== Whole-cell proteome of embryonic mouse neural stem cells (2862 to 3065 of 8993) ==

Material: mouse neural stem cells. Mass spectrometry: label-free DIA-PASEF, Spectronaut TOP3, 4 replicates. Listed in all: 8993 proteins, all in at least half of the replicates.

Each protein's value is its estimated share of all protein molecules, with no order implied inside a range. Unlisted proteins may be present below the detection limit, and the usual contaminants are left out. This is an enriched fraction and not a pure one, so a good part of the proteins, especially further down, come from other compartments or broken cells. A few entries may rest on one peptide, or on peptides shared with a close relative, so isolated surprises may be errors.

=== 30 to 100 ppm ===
{"symbol": "Aak1", "accession": "Q3UHJ0", "protein": "AP2-associated protein kinase 1", "known_location": "cell membrane and membrane"}
{"symbol": "Acadl", "accession": "P51174", "protein": "Long-chain specific acyl-CoA dehydrogenase, mitochondrial", "known_location": "mitochondrion"}
{"symbol": "Acot13", "accession": "Q9CQR4", "protein": "Acyl-coenzyme A thioesterase 13", "known_location": "cytoplasm and cytosol"}
{"symbol": "Aldh16a1", "accession": "Q571I9", "protein": "Aldehyde dehydrogenase family 16 member A1", "known_location": ""}
{"symbol": "Anks1a", "accession": "P59672", "protein": "Ankyrin repeat and SAM domain-containing protein 1A", "known_location": "cytoplasm and cell projection"}
{"symbol": "Apbb1", "accession": "Q9QXJ1", "protein": "Amyloid beta precursor protein binding family B member 1", "known_location": "cell membrane and cytoplasm"}
{"symbol": "Aqr", "accession": "Q8CFQ3", "protein": "RNA helicase aquarius", "known_location": "nucleus and nucleoplasm"}
{"symbol": "Aspscr1", "accession": "Q8VBT9", "protein": "Tether containing UBX domain for GLUT4", "known_location": "endomembrane system and endoplasmic reticulum"}
{"symbol": "Atl2", "accession": "Q6PA06", "protein": "Atlastin-2", "known_location": "endoplasmic reticulum"}
{"symbol": "Atm", "accession": "Q62388", "protein": "Serine-protein kinase ATM", "known_location": "nucleus and cytoplasmic vesicle"}
{"symbol": "Atp2b1", "accession": "G5E829", "protein": "Plasma membrane calcium-transporting ATPase 1", "known_location": "cell membrane and basolateral cell membrane"}
{"symbol": "Atp5mc2", "accession": "P56383", "protein": "ATP synthase F(0) complex subunit C2, mitochondrial", "known_location": "mitochondrion"}
{"symbol": "Atp6v0d1", "accession": "P51863", "protein": "V-type proton ATPase subunit d 1", "known_location": "membrane and lysosome"}
{"symbol": "Avl9", "accession": "Q80U56", "protein": "Late secretory pathway protein AVL9 homolog", "known_location": "recycling endosome and membrane"}
{"symbol": "Bach2", "accession": "P97303", "protein": "Transcription regulator protein BACH2", "known_location": "cytoplasm and nucleus"}
{"symbol": "Baz2a", "accession": "Q91YE5", "protein": "Bromodomain adjacent to zinc finger domain protein 2A", "known_location": "nucleus and nucleolus"}
{"symbol": "Bckdhb", "accession": "Q6P3A8", "protein": "2-oxoisovalerate dehydrogenase subunit beta, mitochondrial", "known_location": "mitochondrion"}
{"symbol": "Bphl", "accession": "Q8R164", "protein": "Serine hydrolase BPHL", "known_location": "mitochondrion"}
{"symbol": "Cacna1e", "accession": "Q61290", "protein": "Voltage-dependent R-type calcium channel subunit alpha-1E", "known_location": "membrane"}
{"symbol": "Camsap1", "accession": "A2AHC3", "protein": "Calmodulin-regulated spectrin-associated protein 1", "known_location": "cytoplasm and cytoskeleton"}
{"symbol": "Ccdc167", "accession": "Q9D162", "protein": "Coiled-coil domain-containing protein 167", "known_location": "membrane"}
{"symbol": "Ccdc88a", "accession": "Q5SNZ0", "protein": "Girdin", "known_location": "cell membrane and cytoplasm"}
{"symbol": "Cdc27", "accession": "A2A6Q5", "protein": "Cell division cycle protein 27 homolog", "known_location": "nucleus and cytoplasm"}
{"symbol": "Cep41", "accession": "Q99NF3", "protein": "Centrosomal protein of 41 kDa", "known_location": "cytoplasm and cytoskeleton"}
{"symbol": "Cep76", "accession": "Q0VEJ0", "protein": "Centrosomal protein of 76 kDa", "known_location": "cytoplasm and cytoskeleton"}
{"symbol": "Cfap68", "accession": "Q9D131", "protein": "Cilia- and flagella-associated protein 68", "known_location": "cytoplasm and cytoskeleton"}
{"symbol": "Chtf18", "accession": "Q8BIW9", "protein": "Chromosome transmission fidelity protein 18 homolog", "known_location": "nucleus"}
{"symbol": "Clpb", "accession": "Q60649", "protein": "Mitochondrial disaggregase", "known_location": "mitochondrion"}
{"symbol": "Cog5", "accession": "Q8C0L8", "protein": "Conserved oligomeric Golgi complex subunit 5", "known_location": "cytoplasm and cytosol"}
{"symbol": "Commd8", "accession": "Q9CZG3", "protein": "COMM domain-containing protein 8", "known_location": "cytoplasm and nucleus"}
{"symbol": "Comt", "accession": "O88587", "protein": "Catechol O-methyltransferase", "known_location": "cytoplasm and cell membrane"}
{"symbol": "Coro2b", "accession": "Q8BH44", "protein": "Coronin-2B", "known_location": "cytoplasm and cytoskeleton"}
{"symbol": "Cstf1", "accession": "Q99LC2", "protein": "Cleavage stimulation factor subunit 1", "known_location": "nucleus"}
{"symbol": "Cth", "accession": "Q8VCN5", "protein": "Cystathionine gamma-lyase", "known_location": "cytoplasm"}
{"symbol": "Ctif", "accession": "Q6PEE2", "protein": "CBP80/20-dependent translation initiation factor", "known_location": "cytoplasm and perinuclear region"}
{"symbol": "Dars2", "accession": "Q8BIP0", "protein": "Aspartate--tRNA ligase, mitochondrial", "known_location": "mitochondrion"}
{"symbol": "Dbr1", "accession": "Q923B1", "protein": "Lariat debranching enzyme", "known_location": "nucleus"}
{"symbol": "Ddx3y", "accession": "Q62095", "protein": "ATP-dependent RNA helicase DDX3Y", "known_location": "cytoplasm and nucleus"}
{"symbol": "Ddx54", "accession": "Q8K4L0", "protein": "ATP-dependent RNA helicase DDX54", "known_location": "nucleus and nucleolus"}
{"symbol": "Dera", "accession": "Q91YP3", "protein": "Deoxyribose-phosphate aldolase", "known_location": "cytoplasm and cytoplasmic granule"}
{"symbol": "Dhrs7b", "accession": "Q99J47", "protein": "Dehydrogenase/reductase SDR family member 7B", "known_location": "endoplasmic reticulum"}
{"symbol": "Dnajc5", "accession": "P60904", "protein": "DnaJ homolog subfamily C member 5", "known_location": "cytoplasm and cytosol"}
{"symbol": "Dock1", "accession": "Q8BUR4", "protein": "Dedicator of cytokinesis protein 1", "known_location": "cytoplasm and membrane"}
{"symbol": "Dvl2", "accession": "Q60838", "protein": "Segment polarity protein dishevelled homolog DVL-2", "known_location": "cell membrane and cytoplasm"}
{"symbol": "E2f4", "accession": "Q8R0K9", "protein": "Transcription factor E2F4", "known_location": "nucleus"}
{"symbol": "Ebna1bp2", "accession": "Q9D903", "protein": "Probable rRNA-processing protein EBP2", "known_location": "nucleus and nucleolus"}
{"symbol": "Eif2d", "accession": "Q61211", "protein": "Eukaryotic translation initiation factor 2D", "known_location": "cytoplasm"}
{"symbol": "Eif4enif1", "accession": "Q9EST3", "protein": "Eukaryotic translation initiation factor 4E transporter", "known_location": "cytoplasm and nucleus"}
{"symbol": "Eml4", "accession": "Q3UMY5", "protein": "Echinoderm microtubule-associated protein-like 4", "known_location": "cytoplasm and cytoskeleton"}
{"symbol": "Ep300", "accession": "B2RWS6", "protein": "Histone acetyltransferase p300", "known_location": "cytoplasm and nucleus"}
{"symbol": "Erbin", "accession": "Q80TH2", "protein": "Erbin", "known_location": "cell junction and hemidesmosome"}
{"symbol": "Ermp1", "accession": "Q3UVK0", "protein": "Endoplasmic reticulum metallopeptidase 1", "known_location": "endoplasmic reticulum"}
{"symbol": "Esf1", "accession": "Q3V1V3", "protein": "ESF1 homolog", "known_location": "nucleus and nucleolus"}
{"symbol": "Ethe1", "accession": "Q9DCM0", "protein": "Persulfide dioxygenase ETHE1, mitochondrial", "known_location": "cytoplasm and nucleus"}
{"symbol": "Etv6", "accession": "P97360", "protein": "Transcription factor ETV6", "known_location": "nucleus"}
{"symbol": "Exosc1", "accession": "Q9DAA6", "protein": "Exosome complex component CSL4", "known_location": "nucleus and nucleolus"}
{"symbol": "Fam110a", "accession": "Q8R184", "protein": "Protein FAM110A", "known_location": "cytoplasm and cytoskeleton"}
{"symbol": "Fam98a", "accession": "Q3TJZ6", "protein": "Protein FAM98A", "known_location": ""}
{"symbol": "Fdft1", "accession": "P53798", "protein": "Squalene synthase", "known_location": "endoplasmic reticulum"}
{"symbol": "Foxk1", "accession": "P42128", "protein": "Forkhead box protein K1", "known_location": "nucleus and cytoplasm"}
{"symbol": "Gabpb1", "accession": "Q00420", "protein": "GA-binding protein subunit beta-1", "known_location": "nucleus"}
{"symbol": "Gcat", "accession": "O88986", "protein": "2-amino-3-ketobutyrate coenzyme A ligase, mitochondrial", "known_location": "mitochondrion and nucleus"}
{"symbol": "Gga2", "accession": "Q6P5E6", "protein": "ADP-ribosylation factor-binding protein GGA2", "known_location": "Golgi and endosome membrane"}
{"symbol": "Ghitm", "accession": "Q91VC9", "protein": "Growth hormone-inducible transmembrane protein", "known_location": "mitochondrion"}
{"symbol": "Gnpat", "accession": "P98192", "protein": "Dihydroxyacetone phosphate acyltransferase", "known_location": "peroxisome"}
{"symbol": "Gpc2", "accession": "Q8BKV1", "protein": "Glypican-2", "known_location": "cell membrane and secreted"}
{"symbol": "Gtf2a1", "accession": "Q99PM3", "protein": "Transcription initiation factor IIA subunit 1", "known_location": "nucleus"}
{"symbol": "Gtf2a2", "accession": "Q80ZM7", "protein": "Transcription initiation factor IIA subunit 2", "known_location": "nucleus"}
{"symbol": "Guk1", "accession": "Q64520", "protein": "Guanylate kinase", "known_location": "photoreceptor inner segment and cytoplasm"}
{"symbol": "Haus3", "accession": "Q8QZX2", "protein": "HAUS augmin-like complex subunit 3", "known_location": "cytoplasm and cytoskeleton"}
{"symbol": "Heatr6", "accession": "Q6P1G0", "protein": "HEAT repeat-containing protein 6", "known_location": ""}
{"symbol": "Herc2", "accession": "Q4U2R1", "protein": "E3 ubiquitin-protein ligase HERC2", "known_location": "cytoplasm and cytoskeleton"}
{"symbol": "Hmgcr", "accession": "Q01237", "protein": "3-hydroxy-3-methylglutaryl-coenzyme A reductase", "known_location": "endoplasmic reticulum and peroxisome"}
{"symbol": "Hsd17b8", "accession": "P50171", "protein": "(3R)-3-hydroxyacyl-CoA dehydrogenase", "known_location": "mitochondrion"}
{"symbol": "Ints4", "accession": "Q8CIM8", "protein": "Integrator complex subunit 4", "known_location": "nucleus and cytoplasm"}
{"symbol": "Ints6", "accession": "Q6PCM2", "protein": "Integrator complex subunit 6", "known_location": "nucleus and chromosome"}
{"symbol": "Jtb", "accession": "O88824", "protein": "Protein JTB", "known_location": "membrane and mitochondrion"}
{"symbol": "Kif23", "accession": "E9Q5G3", "protein": "Kinesin-like protein KIF23", "known_location": "nucleus and cytoplasm"}
{"symbol": "Knstrn", "accession": "Q9D9Z1", "protein": "Small kinetochore-associated protein", "known_location": "nucleus and chromosome"}
{"symbol": "Lamc1", "accession": "P02468", "protein": "Laminin subunit gamma-1", "known_location": "secreted and extracellular space"}
{"symbol": "Lamtor3", "accession": "O88653", "protein": "Ragulator complex protein LAMTOR3", "known_location": "late endosome membrane"}
{"symbol": "Lars2", "accession": "Q8VDC0", "protein": "Probable leucine--tRNA ligase, mitochondrial", "known_location": "mitochondrion"}
{"symbol": "Lcp1", "accession": "Q61233", "protein": "Plastin-2", "known_location": "cytoplasm and cytoskeleton"}
{"symbol": "Lrba", "accession": "Q9ESE1", "protein": "Lipopolysaccharide-responsive and beige-like anchor protein", "known_location": "cell membrane and endoplasmic reticulum"}
{"symbol": "Magoh", "accession": "P61327", "protein": "Protein mago nashi homolog", "known_location": "nucleus and cytoplasm"}
{"symbol": "Map4k5", "accession": "Q8BPM2", "protein": "Mitogen-activated protein kinase kinase kinase kinase 5", "known_location": "cytoplasm"}
{"symbol": "Mccc2", "accession": "Q3ULD5", "protein": "Methylcrotonoyl-CoA carboxylase beta chain, mitochondrial", "known_location": "mitochondrion"}
{"symbol": "Mcoln3", "accession": "Q8R4F0", "protein": "Mucolipin-3", "known_location": "early endosome membrane and late endosome membrane"}
{"symbol": "Med8", "accession": "Q9D7W5", "protein": "Mediator of RNA polymerase II transcription subunit 8", "known_location": "nucleus"}
{"symbol": "Mettl1", "accession": "Q9Z120", "protein": "tRNA (guanine-N(7)-)-methyltransferase", "known_location": "nucleus"}
{"symbol": "Mff", "accession": "Q6PCP5", "protein": "Mitochondrial fission factor", "known_location": "mitochondrion and peroxisome"}
{"symbol": "Mmgt1", "accession": "Q8K273", "protein": "ER membrane protein complex subunit 5", "known_location": "endoplasmic reticulum and Golgi"}
{"symbol": "Mpc2", "accession": "Q9D023", "protein": "Mitochondrial pyruvate carrier 2", "known_location": "mitochondrion"}
{"symbol": "Mrc2", "accession": "Q64449", "protein": "C-type mannose receptor 2", "known_location": "membrane"}
{"symbol": "Mrpl43", "accession": "Q99N89", "protein": "Large ribosomal subunit protein mL43", "known_location": "mitochondrion"}
{"symbol": "Mrpl44", "accession": "Q9CY73", "protein": "Large ribosomal subunit protein mL44", "known_location": "mitochondrion"}
{"symbol": "Mrps10", "accession": "Q80ZK0", "protein": "Small ribosomal subunit protein uS10m", "known_location": "mitochondrion"}
{"symbol": "Mrps7", "accession": "Q80X85", "protein": "Small ribosomal subunit protein uS7m", "known_location": "mitochondrion"}
{"symbol": "Mtarc2", "accession": "Q922Q1", "protein": "Mitochondrial amidoxime reducing component 2", "known_location": "mitochondrion and peroxisome"}
{"symbol": "Mtcl3", "accession": "Q6NZL0", "protein": "Microtubule cross-linking factor 3", "known_location": "membrane"}
{"symbol": "Mtnd4", "accession": "P03911", "protein": "NADH-ubiquinone oxidoreductase chain 4", "known_location": "mitochondrion"}
{"symbol": "Mtx1", "accession": "P47802", "protein": "Metaxin-1", "known_location": "mitochondrion"}
{"symbol": "Napg", "accession": "Q9CWZ7", "protein": "Gamma-soluble NSF attachment protein", "known_location": "membrane and Golgi"}
{"symbol": "Ncapd3", "accession": "Q6ZQK0", "protein": "Condensin-2 complex subunit D3", "known_location": "nucleus"}
{"symbol": "Ndrg2", "accession": "Q9QYG0", "protein": "Protein NDRG2", "known_location": "cytoplasm and perinuclear region"}
{"symbol": "Ndufa5", "accession": "Q9CPP6", "protein": "NADH dehydrogenase [ubiquinone] 1 alpha subcomplex subunit 5", "known_location": "mitochondrion"}
{"symbol": "Ndufb7", "accession": "Q9CR61", "protein": "NADH dehydrogenase [ubiquinone] 1 beta subcomplex subunit 7", "known_location": "mitochondrion"}
{"symbol": "Necap1", "accession": "Q9CR95", "protein": "Adaptin ear-binding coat-associated protein 1", "known_location": "cytoplasmic vesicle and clathrin-coated vesicle membrane"}
{"symbol": "Nek9", "accession": "Q8K1R7", "protein": "Serine/threonine-protein kinase Nek9", "known_location": "cytoplasm and nucleus"}
{"symbol": "Nom1", "accession": "Q3UFM5", "protein": "Nucleolar MIF4G domain-containing protein 1", "known_location": "nucleus and nucleolus"}
{"symbol": "Nrf1", "accession": "Q9WU00", "protein": "Nuclear respiratory factor 1", "known_location": "nucleus"}
{"symbol": "Nubp1", "accession": "Q9R060", "protein": "Cytosolic Fe-S cluster assembly factor NUBP1", "known_location": "cytoplasm and nucleus"}
{"symbol": "Nudt14", "accession": "Q9D142", "protein": "Uridine diphosphate glucose pyrophosphatase NUDT14", "known_location": "cytoplasm"}
{"symbol": "Orc6", "accession": "Q9WUJ8", "protein": "Origin recognition complex subunit 6", "known_location": "nucleus"}
{"symbol": "Os9", "accession": "Q8K2C7", "protein": "Protein OS-9", "known_location": "endoplasmic reticulum"}
{"symbol": "P4ha1", "accession": "Q60715", "protein": "Prolyl 4-hydroxylase subunit alpha-1", "known_location": "endoplasmic reticulum"}
{"symbol": "Pask", "accession": "Q8CEE6", "protein": "PAS domain-containing serine/threonine-protein kinase", "known_location": "cytoplasm and nucleus"}
{"symbol": "Pdcd2", "accession": "P46718", "protein": "Programmed cell death protein 2", "known_location": "nucleus"}
{"symbol": "Pdlim1", "accession": "O70400", "protein": "PDZ and LIM domain protein 1", "known_location": "cytoplasm and cytoskeleton"}
{"symbol": "Pex5", "accession": "O09012", "protein": "Peroxisomal targeting signal 1 receptor", "known_location": "cytoplasm and cytosol"}
{"symbol": "Phf2", "accession": "Q9WTU0", "protein": "Lysine-specific demethylase PHF2", "known_location": "nucleus and nucleolus"}
{"symbol": "Plrg1", "accession": "Q922V4", "protein": "Pleiotropic regulator 1", "known_location": "nucleus"}
{"symbol": "Plxnb1", "accession": "Q8CJH3", "protein": "Plexin-B1", "known_location": "cell membrane"}
{"symbol": "Poglut1", "accession": "Q8BYB9", "protein": "Protein O-glucosyltransferase 1", "known_location": "endoplasmic reticulum"}
{"symbol": "Polb", "accession": "Q8K409", "protein": "DNA polymerase beta", "known_location": "nucleus and cytoplasm"}
{"symbol": "Pole2", "accession": "O54956", "protein": "DNA polymerase epsilon subunit 2", "known_location": "nucleus"}
{"symbol": "Polr3c", "accession": "Q9D483", "protein": "DNA-directed RNA polymerase III subunit RPC3", "known_location": "nucleus"}
{"symbol": "Polr3f", "accession": "Q921X6", "protein": "DNA-directed RNA polymerase III subunit RPC6", "known_location": "nucleus"}
{"symbol": "Pou3f3", "accession": "P31361", "protein": "POU domain, class 3, transcription factor 3", "known_location": "nucleus"}
{"symbol": "Ppp1r10", "accession": "Q80W00", "protein": "Serine/threonine-protein phosphatase 1 regulatory subunit 10", "known_location": "nucleus and chromosome"}
{"symbol": "Prmt7", "accession": "Q922X9", "protein": "Protein arginine N-methyltransferase 7", "known_location": "cytoplasm and cytosol"}
{"symbol": "Prpsap1", "accession": "Q9D0M1", "protein": "Phosphoribosyl pyrophosphate synthase-associated protein 1", "known_location": ""}
{"symbol": "Prrc1", "accession": "Q3UPH1", "protein": "Protein PRRC1", "known_location": "Golgi and cytoplasm"}
{"symbol": "Psip1", "accession": "Q99JF8", "protein": "PC4 and SFRS1-interacting protein", "known_location": "nucleus"}
{"symbol": "Ptprs", "accession": "B0V2N1", "protein": "Receptor-type tyrosine-protein phosphatase S", "known_location": "cell membrane and cell projection"}
{"symbol": "Pum3", "accession": "Q8BKS9", "protein": "Pumilio homolog 3", "known_location": "nucleus and nucleolus"}
{"symbol": "Purb", "accession": "O35295", "protein": "Transcriptional regulator protein Pur-beta", "known_location": "nucleus"}
{"symbol": "Rabl2", "accession": "E9Q9D5", "protein": "Rab-like protein 2A", "known_location": ""}
{"symbol": "Rai14", "accession": "Q9EP71", "protein": "Ankycorbin", "known_location": "cytoplasm and cytoskeleton"}
{"symbol": "Ralbp1", "accession": "Q62172", "protein": "RalA-binding protein 1", "known_location": "cell membrane and cytoplasm"}
{"symbol": "Ralgapb", "accession": "Q8BQZ4", "protein": "Ral GTPase-activating protein subunit beta", "known_location": ""}
{"symbol": "Rap2c", "accession": "Q8BU31", "protein": "Ras-related protein Rap-2c", "known_location": "cytoplasm and recycling endosome membrane"}
{"symbol": "Reps1", "accession": "O54916", "protein": "RalBP1-associated Eps domain-containing protein 1", "known_location": "membrane and clathrin-coated pit"}
{"symbol": "Rer1", "accession": "Q9CQU3", "protein": "Protein RER1", "known_location": "Golgi"}
{"symbol": "Rgs12", "accession": "Q8CGE9", "protein": "Regulator of G-protein signaling 12", "known_location": "nucleus and cytoplasm"}
{"symbol": "Rnf185", "accession": "Q91YT2", "protein": "E3 ubiquitin-protein ligase RNF185", "known_location": "mitochondrion and endoplasmic reticulum"}
{"symbol": "Rngtt", "accession": "O55236", "protein": "mRNA-capping enzyme", "known_location": "nucleus"}
{"symbol": "Rpl7l1", "accession": "Q9D8M4", "protein": "Large ribosomal subunit protein uL30-like 1", "known_location": ""}
{"symbol": "Rpp25l", "accession": "Q99JH1", "protein": "Ribonuclease P protein subunit p25-like protein", "known_location": "nucleus"}
{"symbol": "Rwdd4", "accession": "Q9CPR1", "protein": "RWD domain-containing protein 4", "known_location": ""}
{"symbol": "Sacm1l", "accession": "Q9EP69", "protein": "Phosphatidylinositol-3-phosphatase SAC1", "known_location": "endoplasmic reticulum and Golgi"}
{"symbol": "Sap130", "accession": "Q8BIH0", "protein": "Histone deacetylase complex subunit SAP130", "known_location": "nucleus"}
{"symbol": "Sbk1", "accession": "Q8QZX0", "protein": "Serine/threonine-protein kinase SBK1", "known_location": "cytoplasm"}
{"symbol": "Scaf1", "accession": "Q5U4C3", "protein": "Splicing factor, arginine/serine-rich 19", "known_location": "nucleus"}
{"symbol": "Scnm1", "accession": "Q8K136", "protein": "Sodium channel modifier 1", "known_location": "nucleus and nucleoplasm"}
{"symbol": "Serf2", "accession": "P84102", "protein": "Small EDRK-rich factor 2", "known_location": ""}
{"symbol": "Sh3bp4", "accession": "Q921I6", "protein": "SH3 domain-binding protein 4", "known_location": "membrane and clathrin-coated pit"}
{"symbol": "Sh3glb2", "accession": "Q8R3V5", "protein": "Endophilin-B2", "known_location": "cytoplasm"}
{"symbol": "Shank2", "accession": "Q80Z38", "protein": "SH3 and multiple ankyrin repeat domains protein 2", "known_location": "apical cell membrane and cytoplasm"}
{"symbol": "Slbp", "accession": "P97440", "protein": "Histone RNA hairpin-binding protein", "known_location": "cytoplasm and nucleus"}
{"symbol": "Slc12a2", "accession": "P55012", "protein": "Solute carrier family 12 member 2", "known_location": "basolateral cell membrane"}
{"symbol": "Smad3", "accession": "Q8BUN5", "protein": "Mothers against decapentaplegic homolog 3", "known_location": "cytoplasm and nucleus"}
{"symbol": "Smad5", "accession": "P97454", "protein": "Mothers against decapentaplegic homolog 5", "known_location": "cytoplasm and nucleus"}
{"symbol": "Smarcal1", "accession": "Q8BJL0", "protein": "SWI/SNF-related matrix-associated actin-dependent regulator of chromatin subfamily A-like protein 1", "known_location": "nucleus"}
{"symbol": "Snapin", "accession": "Q9Z266", "protein": "SNARE-associated protein Snapin", "known_location": "membrane and cytoplasm"}
{"symbol": "Sqstm1", "accession": "Q64337", "protein": "Sequestosome-1", "known_location": "cytoplasmic vesicle and autophagosome"}
{"symbol": "Ssbp2", "accession": "Q9CYZ8", "protein": "Single-stranded DNA-binding protein 2", "known_location": "nucleus"}
{"symbol": "Steep1", "accession": "Q8VDP2", "protein": "STING ER exit protein", "known_location": "cytoplasm and endoplasmic reticulum"}
{"symbol": "Synrg", "accession": "Q5SV85", "protein": "Synergin gamma", "known_location": "cytoplasm and cytosol"}
{"symbol": "Syt11", "accession": "Q9R0N3", "protein": "Synaptotagmin-11", "known_location": "cytoplasmic vesicle membrane and perikaryon"}
{"symbol": "Szt2", "accession": "A2A9C3", "protein": "KICSTOR complex protein SZT2", "known_location": "lysosome and peroxisome"}
{"symbol": "Tacc2", "accession": "Q9JJG0", "protein": "Transforming acidic coiled-coil-containing protein 2", "known_location": "cytoplasm and nucleus"}
{"symbol": "Taok1", "accession": "Q5F2E8", "protein": "Serine/threonine-protein kinase TAO1", "known_location": "cytoplasm"}
{"symbol": "Tcf25", "accession": "Q8R3L2", "protein": "Ribosome quality control complex subunit TCF25", "known_location": "nucleus and cytoplasm"}
{"symbol": "Tcf4", "accession": "Q60722", "protein": "Transcription factor 4", "known_location": "nucleus"}
{"symbol": "Tmem123", "accession": "Q91Z22", "protein": "Porimin", "known_location": "membrane"}
{"symbol": "Tmem126a", "accession": "Q9D8Y1", "protein": "Transmembrane protein 126A", "known_location": "mitochondrion"}
{"symbol": "Tomm5", "accession": "B1AXP6", "protein": "Mitochondrial import receptor subunit TOM5 homolog", "known_location": "mitochondrion"}
{"symbol": "Tomm7", "accession": "Q9D173", "protein": "Mitochondrial import receptor subunit TOM7 homolog", "known_location": "mitochondrion"}
{"symbol": "Trip6", "accession": "Q9Z1Y4", "protein": "Thyroid receptor-interacting protein 6", "known_location": "cytoplasm and cytoskeleton"}
{"symbol": "Uap1", "accession": "Q91YN5", "protein": "UDP-N-acetylhexosamine pyrophosphorylase", "known_location": "cytoplasm and cytosol"}
{"symbol": "Uba5", "accession": "Q8VE47", "protein": "Ubiquitin-like modifier-activating enzyme 5", "known_location": "cytoplasm and nucleus"}
{"symbol": "Ube2q1", "accession": "Q7TSS2", "protein": "Ubiquitin-conjugating enzyme E2 Q1", "known_location": "nucleus and cell projection"}
{"symbol": "Uhrf2", "accession": "Q7TMI3", "protein": "E3 ubiquitin-protein ligase UHRF2", "known_location": "nucleus and chromosome"}
{"symbol": "Unc119b", "accession": "Q8C4B4", "protein": "Protein unc-119 homolog B", "known_location": "cell projection and cilium"}
{"symbol": "Ung", "accession": "P97931", "protein": "Uracil-DNA glycosylase", "known_location": "mitochondrion and nucleus"}
{"symbol": "Usp3", "accession": "Q91W36", "protein": "Ubiquitin carboxyl-terminal hydrolase 3", "known_location": "nucleus and cytoplasm"}
{"symbol": "Vps26a", "accession": "P40336", "protein": "Vacuolar protein sorting-associated protein 26A", "known_location": "cytoplasm and endosome membrane"}
{"symbol": "Vps33b", "accession": "P59016", "protein": "Vacuolar protein sorting-associated protein 33B", "known_location": "late endosome membrane and lysosome"}
{"symbol": "Wtap", "accession": "Q9ER69", "protein": "Pre-mRNA-splicing regulator WTAP", "known_location": "nucleus and nucleoplasm"}
{"symbol": "Xrn1", "accession": "P97789", "protein": "5'-3' exoribonuclease 1", "known_location": "cytoplasm"}
{"symbol": "Yipf5", "accession": "Q9EQQ2", "protein": "Protein YIPF5", "known_location": "Golgi and cytoplasmic vesicle"}
{"symbol": "Ythdf1", "accession": "P59326", "protein": "YTH domain-containing family protein 1", "known_location": "cytoplasm and p-body"}
{"symbol": "Zc3h13", "accession": "E9Q784", "protein": "Zinc finger CCCH domain-containing protein 13", "known_location": "nucleus and nucleoplasm"}
{"symbol": "Zeb2", "accession": "Q9R0G7", "protein": "Zinc finger E-box-binding homeobox 2", "known_location": "nucleus and chromosome"}
{"symbol": "Zfp36l1", "accession": "P23950", "protein": "mRNA decay activator protein ZFP36L1", "known_location": "nucleus and cytoplasm"}
{"symbol": "Znf24", "accession": "Q91VN1", "protein": "Zinc finger protein 24", "known_location": "nucleus"}
{"symbol": "Znf250", "accession": "Q7TNU6", "protein": "Zinc finger protein 250", "known_location": "nucleus"}
{"symbol": "Znf593", "accession": "Q9DB42", "protein": "Zinc finger protein 593", "known_location": "nucleus and nucleolus"}
{"symbol": "Znf598", "accession": "Q80YR4", "protein": "E3 ubiquitin-protein ligase ZNF598", "known_location": "cytoplasm and cytosol"}
{"symbol": "Znf609", "accession": "Q8BZ47", "protein": "Zinc finger protein 609", "known_location": "nucleus"}
{"symbol": "Znf629", "accession": "Q6A085", "protein": "Zinc finger protein 629", "known_location": "nucleus"}
{"symbol": "Znf771", "accession": "Q8BJ90", "protein": "Zinc finger protein 771", "known_location": "nucleus"}
{"symbol": "Znrd2", "accession": "P56873", "protein": "Protein ZNRD2", "known_location": "cytoplasm"}